**his1, ATP phosphoribosyltransferase, Schizosaccharomyces pombe [P40373]**

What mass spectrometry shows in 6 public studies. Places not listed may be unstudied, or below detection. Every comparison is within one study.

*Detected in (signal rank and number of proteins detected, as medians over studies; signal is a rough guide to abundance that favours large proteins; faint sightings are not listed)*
cultured cells	rank 260 of 1800 (4 studies, 210 to 380)

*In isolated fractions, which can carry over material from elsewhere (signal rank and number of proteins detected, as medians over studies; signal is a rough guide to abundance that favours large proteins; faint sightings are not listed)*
cultured cells, culture medium	rank 420 of 2800 (1 study)

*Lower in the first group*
thiamine (5 h, slp1 repression) vs 0 h, in fission yeast p41-nmt1:slp1 cells grown in EMM: 1.6× (n=4)
thiamine (6 h, slp1 repression) vs 0 h, in fission yeast p41-nmt1:slp1 cells grown in EMM: 1.7× (n=4)
phosphate-free medium for 8 h vs before starvation, in Schizosaccharomyces pombe whole-cell lysates: 1.3×
phosphate-free medium for 12 h vs before starvation, in Schizosaccharomyces pombe whole-cell lysates: 1.4×
phosphate-free medium for 24 h vs before starvation, in Schizosaccharomyces pombe whole-cell lysates: 1.7×